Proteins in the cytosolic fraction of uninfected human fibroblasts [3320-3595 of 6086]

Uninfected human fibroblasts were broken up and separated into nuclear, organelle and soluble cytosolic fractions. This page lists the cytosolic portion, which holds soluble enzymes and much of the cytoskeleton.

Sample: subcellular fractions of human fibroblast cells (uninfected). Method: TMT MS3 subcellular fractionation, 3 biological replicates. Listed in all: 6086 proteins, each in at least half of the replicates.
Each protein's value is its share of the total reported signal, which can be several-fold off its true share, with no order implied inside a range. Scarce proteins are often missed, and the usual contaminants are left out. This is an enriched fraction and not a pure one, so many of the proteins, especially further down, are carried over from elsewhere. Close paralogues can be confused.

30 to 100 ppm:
Protein AATF (AATF) [Q9NY61]: known location: nucleus and nucleolus; Palmitoyl-protein thioesterase ABHD10, mitochondrial (ABHD10) [Q9NUJ1]: known location: mitochondrion; 3-ketoacyl-CoA thiolase, peroxisomal (ACAA1) [P09110]: known location: peroxisome; Acyl-CoA-binding domain-containing protein 5 (ACBD5) [Q5T8D3]: known location: peroxisome; Adipose-secreted signaling protein (ADISSP) [Q9GZN8]: known location: secreted; Alsin (ALS2) [Q96Q42]; Anaphase-promoting complex subunit 4 (ANAPC4) [Q9UJX5]: known location: nucleus; Ankyrin repeat and IBR domain-containing protein 1 (ANKIB1) [Q9P2G1]; Ankyrin repeat domain-containing protein 27 (ANKRD27) [Q96NW4]: known location: early endosome and late endosome; Anoctamin-6 (ANO6) [Q4KMQ2]: known location: cell membrane; AP-1 complex subunit sigma-1A (AP1S1) [P61966]: known location: Golgi and cytoplasmic vesicle membrane; Amyloid-beta A4 precursor protein-binding family A member 1 (APBA1) [Q02410]: known location: cytoplasm and perinuclear region; Rho GTPase-activating protein 23 (ARHGAP23) [Q9P227]; ADP-ribosylation factor-like protein 1 (ARL1) [P40616]: known location: Golgi and membrane; ADP-ribosylation factor-like protein 2-binding protein (ARL2BP) [Q9Y2Y0]: known location: cytoplasm and mitochondrion; Armadillo-like helical domain-containing protein 3 (ARMH3) [Q5T2E6]: known location: Golgi and cytoplasm; Acid ceramidase (ASAH1) [Q13510]: known location: lysosome and secreted; Histone chaperone ASF1B (ASF1B) [Q9NVP2]: known location: nucleus and cytoplasm; ATPase family AAA domain-containing protein 3A (ATAD3A) [Q9NVI7]: known location: mitochondrion; Activating transcription factor 7-interacting protein 1 (ATF7IP) [Q6VMQ6]: known location: nucleus; Autophagy-related protein 101 (ATG101) [Q9BSB4]: known location: cytoplasm and preautophagosomal structure; Autophagy-related protein 13 (ATG13) [O75143]: known location: cytoplasm and cytosol; V-type proton ATPase 116 kDa subunit a 1 (ATP6V0A1) [Q93050]: known location: cytoplasmic vesicle and clathrin-coated vesicle membrane; V-type proton ATPase subunit d 1 (ATP6V0D1) [P61421]: known location: membrane and lysosome; V-type proton ATPase subunit G 1 (ATP6V1G1) [O75348]: known location: apical cell membrane.
Ataxin-3 (ATXN3) [P54252]: known location: nucleus and lysosome; Bcl-2-like protein 2 (BCL2L2) [Q92843]: known location: mitochondrion; Breast cancer metastasis-suppressor 1 (BRMS1) [Q9HCU9]: known location: nucleus and cytoplasm; UPF0415 protein C7orf25 (C7orf25) [Q9BPX7]; Splicing factor Cactin (CACTIN) [Q8WUQ7]: known location: nucleus and cytoplasm; CDK2-associated and cullin domain-containing protein 1 (CACUL1) [Q86Y37]; Peripheral plasma membrane protein CASK (CASK) [O14936]: known location: nucleus and cytoplasm; Coiled-coil domain-containing protein 186 (CCDC186) [Q7Z3E2]; Coiled-coil domain-containing protein 97 (CCDC97) [Q96F63]: known location: nucleus; CD99 antigen (CD99) [P14209]: known location: membrane; Cell division cycle protein 16 homolog (CDC16) [Q13042]: known location: cytoplasm and cytoskeleton; M-phase inducer phosphatase 3 (CDC25C) [P30307]: known location: nucleus; Anaphase-promoting complex subunit CDC26 (CDC26) [Q8NHZ8]: known location: nucleus; Cilia- and flagella-associated protein 36 (CFAP36) [Q96G28]: known location: nucleus and cytoplasm; Lipid scramblase CLPTM1L (CLPTM1L) [Q96KA5]: known location: endoplasmic reticulum; CCR4-NOT transcription complex subunit 2 (CNOT2) [Q9NZN8]: known location: cytoplasm and nucleus; Protein canopy homolog 2 (CNPY2) [Q9Y2B0]: known location: endoplasmic reticulum; Contactin-associated protein 1 (CNTNAP1) [P78357]: known location: membrane and cell junction; Collagen alpha-1(XI) chain (COL11A1) [P12107]: known location: secreted and extracellular space; Carboxypeptidase Q (CPQ) [Q9Y646]: known location: endoplasmic reticulum and Golgi; Cytokine receptor-like factor 3 (CRLF3) [Q8IUI8]: known location: cytoplasm; Crooked neck-like protein 1 (CRNKL1) [Q9BZJ0]: known location: nucleus; CREB-regulated transcription coactivator 2 (CRTC2) [Q53ET0]: known location: cytoplasm and nucleus; Alpha-crystallin B chain (CRYAB) [P02511]: known location: cytoplasm and nucleus; Cleavage stimulation factor subunit 1 (CSTF1) [Q05048]: known location: nucleus.
Cystathionine gamma-lyase (CTH) [P32929]: known location: cytoplasm; Catenin alpha-2 (CTNNA2) [P26232]: known location: cell membrane and cytoplasm; Dipeptidyl peptidase 1 (CTSC) [P53634]: known location: lysosome; Procathepsin L (CTSL) [P07711]: known location: lysosome and apical cell membrane; DNA damage-binding protein 2 (DDB2) [Q92466]: known location: nucleus and chromosome; Probable ATP-dependent RNA helicase DDX10 (DDX10) [Q13206]: known location: cytoplasm and nucleus; Probable ATP-dependent RNA helicase DDX56 (DDX56) [Q9NY93]: known location: nucleus and nucleolus; Probable ATP-dependent RNA helicase DDX59 (DDX59) [Q5T1V6]: known location: cytoplasm and nucleus; Putative pre-mRNA-splicing factor ATP-dependent RNA helicase DHX32 (DHX32) [Q7L7V1]: known location: nucleus and mitochondrion; DmX-like protein 1 (DMXL1) [Q9Y485]; DnaJ homolog subfamily C member 10 (DNAJC10) [Q8IXB1]: known location: endoplasmic reticulum; DnaJ homolog subfamily C member 11 (DNAJC11) [Q9NVH1]: known location: mitochondrion; Dedicator of cytokinesis protein 9 (DOCK9) [Q9BZ29]: known location: endomembrane system; Protein C-mannosyl-transferase DPY19L1 (DPY19L1) [Q2PZI1]: known location: endoplasmic reticulum; Segment polarity protein dishevelled homolog DVL-3 (DVL3) [Q92997]: known location: cytoplasm; Nondiscriminating glutamyl-tRNA synthetase EARS2, mitochondrial (EARS2) [Q5JPH6]: known location: mitochondrion; Protein EFR3 homolog A (EFR3A) [Q14156]: known location: cell membrane and cytoplasm; Embryonal Fyn-associated substrate (EFS) [O43281]; Histone-lysine N-methyltransferase EHMT2 (EHMT2) [Q96KQ7]: known location: nucleus and chromosome; Elongin-A (ELOA) [Q14241]: known location: nucleus; Endonuclease domain-containing 1 protein (ENDOD1) [O94919]: known location: secreted; Autotaxin (ENPP2) [Q13822]: known location: secreted; Epoxide hydrolase 1 (EPHX1) [P07099]: known location: microsome membrane and endoplasmic reticulum; Epsin-2 (EPN2) [O95208]: known location: cytoplasm and cytoplasmic vesicle; Endoplasmic reticulum-Golgi intermediate compartment protein 3 (ERGIC3) [Q9Y282]: known location: endoplasmic reticulum and Golgi.
F-box only protein 4 (FBXO4) [Q9UKT5]: known location: cytoplasm; Fasciculation and elongation protein zeta-2 (FEZ2) [Q9UHY8]; Pre-mRNA 3'-end-processing factor FIP1 (FIP1L1) [Q6UN15]: known location: nucleus; FAD synthase (FLAD1) [Q8NFF5]: known location: mitochondrion and cytoplasm; Formin-2 (FMN2) [Q9NZ56]: known location: cytoplasm and cytoskeleton; Formin-like protein 2 (FMNL2) [Q96PY5]: known location: cytoplasm; Folylpolyglutamate synthase, mitochondrial (FPGS) [Q05932]: known location: mitochondrion and cytoplasm; Growth arrest-specific protein 6 (GAS6) [Q14393]: known location: secreted; Intron Large complex component GCFC2 (GCFC2) [P16383]: known location: nucleus and nucleoplasm; Gem-associated protein 6 (GEMIN6) [Q8WXD5]: known location: nucleus and nucleoplasm; Geminin (GMNN) [O75496]: known location: cytoplasm and nucleus; Golgi SNAP receptor complex member 2 (GOSR2) [O14653]: known location: Golgi and endoplasmic reticulum; G patch domain-containing protein 1 (GPATCH1) [Q9BRR8]; G patch domain-containing protein 2 (GPATCH2) [Q9NW75]: known location: nucleus and nucleolus; Protein Aster-B (GRAMD1B) [Q3KR37]: known location: endoplasmic reticulum and cell membrane; Hydroxyacyl-coenzyme A dehydrogenase, mitochondrial (HADH) [Q16836]: known location: mitochondrion; HAUS augmin-like complex subunit 3 (HAUS3) [Q68CZ6]: known location: cytoplasm and cytoskeleton; Host cell factor 2 (HCFC2) [Q9Y5Z7]: known location: cytoplasm and nucleus; Protein deacetylase HDAC6 (HDAC6) [Q9UBN7]: known location: cytoplasm and cytoskeleton; Protein HEXIM1 (HEXIM1) [O94992]: known location: nucleus and cytoplasm; Inhibitor of Bruton tyrosine kinase (IBTK) [Q9P2D0]: known location: cytoplasm and membrane; Intraflagellar transport protein 22 homolog (IFT22) [Q9H7X7]: known location: cell projection and cilium; Intraflagellar transport protein 81 homolog (IFT81) [Q8WYA0]: known location: cell projection and cilium; Integrator complex subunit 3 (INTS3) [Q68E01]: known location: nucleus and cytoplasm; Integrin beta-3 (ITGB3) [P05106]: known location: cell membrane and cell projection.
Isovaleryl-CoA dehydrogenase, mitochondrial (IVD) [P26440]: known location: mitochondrion; Protein jagged-1 (JAG1) [P78504]: known location: membrane and cell membrane; Kinesin-like protein KIFC3 (KIFC3) [Q9BVG8]: known location: cell junction and adherens junction; Kelch-like protein 22 (KLHL22) [Q53GT1]: known location: cytoplasm and cytosol; Ribosomal biogenesis protein LAS1L (LAS1L) [Q9Y4W2]: known location: nucleus and nucleolus; Low-density lipoprotein receptor (LDLR) [P01130]: known location: cell membrane and membrane; LIM and senescent cell antigen-like-containing domain protein 2 (LIMS2) [Q7Z4I7]: known location: nucleus and cell junction; Phosphatidate phosphatase LPIN2 (LPIN2) [Q92539]: known location: nucleus and cytoplasm; Alpha-2-macroglobulin receptor-associated protein (LRPAP1) [P30533]: known location: rough endoplasmic reticulum lumen and endoplasmic reticulum; Leucine-rich repeat-containing protein 20 (LRRC20) [Q8TCA0]; U6 snRNA-associated Sm-like protein LSm6 (LSM6) [P62312]: known location: cytoplasm and nucleus; Leucine zipper putative tumor suppressor 2 (LZTS2) [Q9BRK4]: known location: cytoplasm and cytoskeleton; Mitogen-activated protein kinase kinase kinase 3 (MAP3K3) [Q99759]; Mitogen-activated protein kinase kinase kinase 5 (MAP3K5) [Q99683]: known location: cytoplasm and endoplasmic reticulum; Microtubule-associated serine/threonine-protein kinase 4 (MAST4) [O15021]: known location: cytoplasm; Mapk-regulated corepressor-interacting protein 1 (MCRIP1) [C9JLW8]: known location: nucleus and cytoplasm; Mediator of RNA polymerase II transcription subunit 15 (MED15) [Q96RN5]: known location: cytoplasm and nucleus; [F-actin]-monooxygenase MICAL2 (MICAL2) [O94851]: known location: nucleus and cytoplasm; MIF4G domain-containing protein (MIF4GD) [A9UHW6]: known location: cytoplasm and nucleus; Target of rapamycin complex subunit LST8 (MLST8) [Q9BVC4]: known location: lysosome and cytoplasm; Cobalamin trafficking protein CblD (MMADHC) [Q9H3L0]: known location: cytoplasm and mitochondrion; Mannosyl-oligosaccharide glucosidase (MOGS) [Q13724]: known location: endoplasmic reticulum; Multiple PDZ domain protein (MPDZ) [O75970]: known location: cell membrane and apical cell membrane; Large ribosomal subunit protein uL15m (MRPL15) [Q9P015]: known location: mitochondrion; Large ribosomal subunit protein mL50 (MRPL50) [Q8N5N7]: known location: mitochondrion.
Large ribosomal subunit protein mL66 (MRPS18A) [Q9NVS2]: known location: mitochondrion; Small ribosomal subunit protein uS5m (MRPS5) [P82675]: known location: mitochondrion; RNA-binding protein Musashi homolog 2 (MSI2) [Q96DH6]: known location: cytoplasm; Unconventional myosin-XIX (MYO19) [Q96H55]: known location: mitochondrion and cytoplasm; Myomesin-1 (MYOM1) [P52179]: known location: cytoplasm and myofibril; NAD kinase 2, mitochondrial (NADK2) [Q4G0N4]: known location: mitochondrion; Condensin-2 complex subunit H2 (NCAPH2) [Q6IBW4]: known location: nucleus and chromosome; Nuclear cap-binding protein subunit 3 (NCBP3) [Q53F19]: known location: nucleus and cytoplasm; NCK-interacting protein with SH3 domain (NCKIPSD) [Q9NZQ3]: known location: nucleus; BOS complex subunit NCLN (NCLN) [Q969V3]: known location: endoplasmic reticulum; Nuclear receptor coactivator 4 (NCOA4) [Q13772]: known location: cytoplasmic vesicle and autophagosome; Neuronal calcium sensor 1 (NCS1) [P62166]: known location: Golgi and postsynaptic density; Nuclear distribution protein nudE-like 1 (NDEL1) [Q9GZM8]: known location: cytoplasm and cytoskeleton; Serine/threonine-protein kinase Nek6 (NEK6) [Q9HC98]: known location: cytoplasm and nucleus; Na(+)/H(+) exchange regulatory cofactor NHE-RF2 (NHERF2) [Q15599]: known location: endomembrane system and nucleus; Nidogen-2 (NID2) [Q14112]: known location: secreted and extracellular space; Protein NipSnap homolog 3A (NIPSNAP3A) [Q9UFN0]: known location: cytoplasm and cytosol; Nucleolar complex protein 4 homolog (NOC4L) [Q9BVI4]: known location: nucleus and nucleolus; Nucleolar protein 6 (NOL6) [Q9H6R4]: known location: nucleus and nucleolus; Nucleolar protein 14 (NOP14) [P78316]: known location: nucleus and nucleolus; NOP protein chaperone 1 (NOPCHAP1) [Q8N5I9]: known location: nucleus; NPC intracellular cholesterol transporter 2 (NPC2) [P61916]: known location: secreted and endoplasmic reticulum; Nuclear receptor 2C2-associated protein (NR2C2AP) [Q86WQ0]: known location: nucleus; GTPase NRas (NRAS) [P01111]: known location: cell membrane and Golgi; Nuclear receptor-binding protein 2 (NRBP2) [Q9NSY0]: known location: cytoplasm.
Diphosphoinositol polyphosphate phosphohydrolase 2 (NUDT4) [Q9NZJ9]: known location: cytoplasm; Nucleoporin p58/p45 (NUP58) [Q9BVL2]: known location: nucleus and nuclear pore complex; Outer dense fiber protein 2 (ODF2) [Q5BJF6]: known location: cytoplasm and cytoskeleton; PCNA-associated factor (PCLAF) [Q15004]: known location: nucleus and cytoplasm; [Pyruvate dehydrogenase [acetyl-transferring]]-phosphatase 1, mitochondrial (PDP1) [Q9P0J1]: known location: mitochondrion; p53 and DNA damage-regulated protein 1 (PDRG1) [Q9NUG6]: known location: cytoplasm; Peflin (PEF1) [Q9UBV8]: known location: cytoplasm and endoplasmic reticulum; Membrane-associated progesterone receptor component 2 (PGRMC2) [O15173]: known location: membrane and nucleus; PHD finger protein 23 (PHF23) [Q9BUL5]: known location: nucleus and cytoplasm; Membrane-associated phosphatidylinositol transfer protein 1 (PITPNM1) [O00562]: known location: cytoplasm and Golgi; Urokinase-type plasminogen activator (PLAU) [P00749]: known location: secreted; Pleckstrin homology domain-containing family A member 5 (PLEKHA5) [Q9HAU0]: known location: cytoplasm; Pleckstrin homology domain-containing family G member 2 (PLEKHG2) [Q9H7P9]; Protein O-glucosyltransferase 2 (POGLUT2) [Q6UW63]: known location: endoplasmic reticulum; DNA-directed RNA polymerase I subunit RPA2 (POLR1B) [Q9H9Y6]: known location: nucleus and nucleolus; Serine/threonine-protein phosphatase 2A catalytic subunit alpha isoform (PPP2CA) [P67775]: known location: cytoplasm and nucleus; Proline-rich protein PRCC (PRCC) [Q92733]: known location: nucleus; Interferon-inducible double-stranded RNA-dependent protein kinase activator A (PRKRA) [O75569]: known location: cytoplasm and perinuclear region; Serine protease 23 (PRSS23) [O95084]: known location: secreted; PH and SEC7 domain-containing protein 3 (PSD3) [Q9NYI0]: known location: cell membrane and cell projection; Pleiotrophin (PTN) [P21246]: known location: secreted; Receptor-type tyrosine-protein phosphatase F (PTPRF) [P10586]: known location: membrane; PX domain-containing protein kinase-like protein (PXK) [Q7Z7A4]: known location: cytoplasm and cell membrane; Pyridine nucleotide-disulfide oxidoreductase domain-containing protein 1 (PYROXD1) [Q8WU10]: known location: nucleus and cytoplasm; Sulfhydryl oxidase 2 (QSOX2) [Q6ZRP7]: known location: membrane and secreted.
Ras-related protein Rab-10 (RAB10) [P61026]: known location: cytoplasmic vesicle membrane and Golgi; Ras-related protein Rab-21 (RAB21) [Q9UL25]: known location: endoplasmic reticulum and Golgi; Ras-related protein Rab-2A (RAB2A) [P61019]: known location: endoplasmic reticulum and melanosome; Ras-related protein Rab-32 (RAB32) [Q13637]: known location: mitochondrion and cytoplasmic vesicle; Ras-related protein Rab-34 (RAB34) [Q9BZG1]: known location: cytoplasm and Golgi; Ras-related protein Rab-3A (RAB3A) [P20336]: known location: cytoplasm and cytosol; Ral GTPase-activating protein subunit alpha-1 (RALGAPA1) [Q6GYQ0]: known location: cytoplasm and nucleus; Ral GTPase-activating protein subunit beta (RALGAPB) [Q86X10]; Ras-related protein Rap-1b (RAP1B) [P61224]: known location: cell membrane and cytoplasm; Histone-binding protein RBBP4 (RBBP4) [Q09028]: known location: nucleus and chromosome; E3 ubiquitin-protein ligase RBBP6 (RBBP6) [Q7Z6E9]: known location: nucleus and nucleolus; Retinoblastoma-like protein 1 (RBL1) [P28749]: known location: nucleus; Protein RER1 (RER1) [O15258]: known location: Golgi; Refilin-B (RFLNB) [Q8N5W9]: known location: cytoplasm and cytoskeleton; Regulator of microtubule dynamics protein 1 (RMDN1) [Q96DB5]: known location: cytoplasm and cytoskeleton; 2-5A-dependent ribonuclease (RNASEL) [Q05823]: known location: cytoplasm and mitochondrion; E3 ubiquitin-protein ligase RNF126 (RNF126) [Q9BV68]: known location: cytoplasm and nucleus; E3 ubiquitin-protein ligase RNF34 (RNF34) [Q969K3]: known location: cell membrane and endomembrane system; Replication protein A 32 kDa subunit (RPA2) [P15927]: known location: nucleus and pml body; Large ribosomal subunit protein uL29 (RPL35) [P42766]: known location: cytoplasm; Ribonuclease P protein subunit p30 (RPP30) [P78346]: known location: nucleus and nucleolus; Ras-related protein R-Ras (RRAS) [P10301]: known location: cell membrane; Ribonucleoside-diphosphate reductase subunit M2 B (RRM2B) [Q7LG56]: known location: cytoplasm and nucleus; RWD domain-containing protein 4 (RWDD4) [Q6NW29]; Phosphatidylinositol-3-phosphatase SAC1 (SACM1L) [Q9NTJ5]: known location: endoplasmic reticulum and Golgi.
Retinoid-inducible serine carboxypeptidase (SCPEP1) [Q9HB40]: known location: secreted; Succinate dehydrogenase [ubiquinone] iron-sulfur subunit, mitochondrial (SDHB) [P21912]: known location: mitochondrion; Vesicle-trafficking protein SEC22b (SEC22B) [O75396]: known location: endoplasmic reticulum and Golgi; Protein transport protein Sec61 subunit alpha isoform 1 (SEC61A1) [P61619]: known location: endoplasmic reticulum; Semaphorin-3A (SEMA3A) [Q14563]: known location: secreted; Sentrin-specific protease 6 (SENP6) [Q9GZR1]: known location: nucleus; Septin-8 (SEPTIN8) [Q92599]: known location: cytoplasm and cytoskeleton; Serpin B7 (SERPINB7) [O75635]: known location: cytoplasm; SEC14 domain and spectrin repeat-containing protein 1 (SESTD1) [Q86VW0]; Shugoshin 2 (SGO2) [Q562F6]: known location: nucleus and chromosome; Sphingosine-1-phosphate lyase 1 (SGPL1) [O95470]: known location: endoplasmic reticulum; SH3 domain-containing protein 19 (SH3D19) [Q5HYK7]: known location: cytoplasm and nucleus; Nucleotide exchange factor SIL1 (SIL1) [Q9H173]: known location: endoplasmic reticulum; SKA complex subunit 1 (SKA1) [Q96BD8]: known location: cytoplasm and cytoskeleton; Solute carrier family 12 member 4 (SLC12A4) [Q9UP95]: known location: cell membrane; Solute carrier family 12 member 6 (SLC12A6) [Q9UHW9]: known location: cell membrane and basolateral cell membrane; Mitochondrial 2-oxoglutarate/malate carrier protein (SLC25A11) [Q02978]: known location: mitochondrion; Schlafen family member 11 (SLFN11) [Q7Z7L1]: known location: nucleus and chromosome; Sarcolemmal membrane-associated protein (SLMAP) [Q14BN4]: known location: cell membrane and sarcolemma; Pre-mRNA-splicing factor SLU7 (SLU7) [O95391]: known location: nucleus and cytoplasm; SWI/SNF-related matrix-associated actin-dependent regulator of chromatin subfamily A-like protein 1 (SMARCAL1) [Q9NZC9]: known location: nucleus; Synaptosomal-associated protein 23 (SNAP23) [O00161]: known location: cell membrane and synapse; SNARE-associated protein Snapin (SNAPIN) [O95295]: known location: membrane and cytoplasm; Vacuolar-sorting protein SNF8 (SNF8) [Q96H20]: known location: cytoplasm and endosome membrane; Superoxide dismutase [Mn], mitochondrial (SOD2) [P04179]: known location: mitochondrion.
Single-stranded DNA-binding protein, mitochondrial (SSBP1) [Q04837]: known location: mitochondrion; Cohesin subunit SA-1 (STAG1) [Q8WVM7]: known location: nucleus and chromosome; Serine/threonine-protein kinase 25 (STK25) [O00506]: known location: cytoplasm and Golgi; Succinate--CoA ligase [ADP/GDP-forming] subunit alpha, mitochondrial (SUCLG1) [P53597]: known location: mitochondrion; Suppressor of fused homolog (SUFU) [Q9UMX1]: known location: cytoplasm and nucleus; Small ubiquitin-related modifier 3 (SUMO3) [P55854]: known location: cytoplasm and nucleus; Symplekin (SYMPK) [Q92797]: known location: cytoplasm and cytoskeleton; Transcription initiation factor TFIID subunit 1 (TAF1) [P21675]: known location: nucleus; Transcription initiation factor TFIID subunit 6 (TAF6) [P49848]: known location: nucleus; Serine/threonine-protein kinase TAO2 (TAOK2) [Q9UL54]: known location: cytoplasmic vesicle membrane and cytoplasm; TBC1 domain family member 1 (TBC1D1) [Q86TI0]: known location: nucleus; Thymocyte nuclear protein 1 (THYN1) [Q9P016]: known location: nucleus; Cytotoxic granule associated RNA binding protein TIA1 (TIA1) [P31483]: known location: nucleus and cytoplasm; Voltage-gated monoatomic cation channel TMEM109 (TMEM109) [Q9BVC6]: known location: nucleus and endoplasmic reticulum; Transmembrane protein 87A (TMEM87A) [Q8NBN3]: known location: cell membrane and Golgi; Tumor necrosis factor receptor superfamily member 11B (TNFRSF11B) [O00300]: known location: secreted; DNA topoisomerase 3-beta-1 (TOP3B) [O95985]; DNA topoisomerase 2-binding protein 1 (TOPBP1) [Q92547]: known location: nucleus and chromosome; E3 ubiquitin-protein ligase TRAF7 (TRAF7) [Q6Q0C0]: known location: cytoplasmic vesicle and cytoplasm; Trafficking protein particle complex subunit 10 (TRAPPC10) [P48553]: known location: Golgi; Trafficking protein particle complex subunit 9 (TRAPPC9) [Q96Q05]: known location: Golgi and endoplasmic reticulum; E3 ubiquitin-protein ligase TRIM4 (TRIM4) [Q9C037]: known location: cytoplasm; Telomerase RNA component interacting RNase (TRIR) [Q9BQ61]; tRNA (guanine(27)-N(2))-dimethyltransferase (TRMT1L) [Q7Z2T5]: known location: nucleus and nucleolus; tRNA (adenine(58)-N(1))-methyltransferase catalytic subunit TRMT61A (TRMT61A) [Q96FX7]: known location: nucleus.
Trophinin (TRO) [Q12816]; tRNA-splicing endonuclease subunit Sen34 (TSEN34) [Q9BSV6]: known location: nucleus and nucleolus; Thiosulfate sulfurtransferase/rhodanese-like domain-containing protein 2 (TSTD2) [Q5T7W7]; Tetratricopeptide repeat protein 5 (TTC5) [Q8N0Z6]: known location: nucleus and cytoplasm; TELO2-interacting protein 1 homolog (TTI1) [O43156]: known location: cytoplasm; Tuftelin (TUFT1) [Q9NNX1]: known location: secreted; Gamma-taxilin (TXLNG) [Q9NUQ3]: known location: nucleus and cytoplasm; Ubiquitin-conjugating enzyme E2 B (UBE2B) [P63146]: known location: cell membrane and nucleus; Uridine-cytidine kinase-like 1 (UCKL1) [Q9NWZ5]: known location: cytoplasm and nucleus; Ubiquitin carboxyl-terminal hydrolase 25 (USP25) [Q9UHP3]: known location: cytoplasm and nucleus; Ubiquitin carboxyl-terminal hydrolase 9Y (USP9Y) [O00507]; U3 small nucleolar RNA-associated protein 25 homolog (UTP25) [Q68CQ4]: known location: nucleus and nucleolus; UV radiation resistance-associated gene protein (UVRAG) [Q9P2Y5]: known location: late endosome and lysosome; Vacuolar protein-sorting-associated protein 25 (VPS25) [Q9BRG1]: known location: cytoplasm and endosome membrane; WD repeat-containing protein 37 (WDR37) [Q9Y2I8]: known location: cytoplasm and nucleus; WD repeat-containing protein 75 (WDR75) [Q8IWA0]: known location: nucleus and nucleolus; WD repeat-containing protein 81 (WDR81) [Q562E7]: known location: early endosome membrane and late endosome membrane; WD repeat-containing protein 91 (WDR91) [A4D1P6]: known location: early endosome membrane and late endosome membrane; Wee1-like protein kinase (WEE1) [P30291]: known location: nucleus; Tyrosine-protein kinase Yes (YES1) [P07947]: known location: cell membrane and cytoplasm; ATP-dependent zinc metalloprotease YME1L1 (YME1L1) [Q96TA2]: known location: mitochondrion; YTH domain-containing family protein 1 (YTHDF1) [Q9BYJ9]: known location: cytoplasm and p-body; Probable ribonuclease ZC3H12C (ZC3H12C) [Q9C0D7]; AN1-type zinc finger protein 3 (ZFAND3) [Q9H8U3]; AN1-type zinc finger protein 5 (ZFAND5) [O76080]: known location: cytoplasm.
Zinc finger HIT domain-containing protein 2 (ZNHIT2) [Q9UHR6].